## UGDH UDP-glucose 6-dehydrogenase, Equus caballus

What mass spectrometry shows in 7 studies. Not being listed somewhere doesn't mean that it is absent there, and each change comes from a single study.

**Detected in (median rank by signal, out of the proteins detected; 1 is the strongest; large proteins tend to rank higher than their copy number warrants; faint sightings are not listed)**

- synovial fluid	no. 140 of 670 (1 study)
- myofibroblasts	no. 320 of 3200 (1 study)
- common digital extensor tendon	no. 450 of 3800 (1 study)
- articular cartilage	no. 410 of 3000 (1 study)
- deep digital flexor tendon	no. 570 of 3900 (1 study)
- superficial digital flexor tendon	no. 680 of 4600 (1 study)
- left atrium	no. 1400 of 3100 (3 studies, 1300 to 2700)
- right atrium	no. 1800 of 3900 (2 studies, 1200 to 2300)
- left ventricle	no. 2100 of 3600 (2 studies, 1400 to 2700)
- right ventricle	no. 2400 of 4600 (1 study)

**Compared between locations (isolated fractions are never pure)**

- Equus caballus | superficial digital flexor tendon vs common digital extensor tendon | 1.5-fold lower (n=19)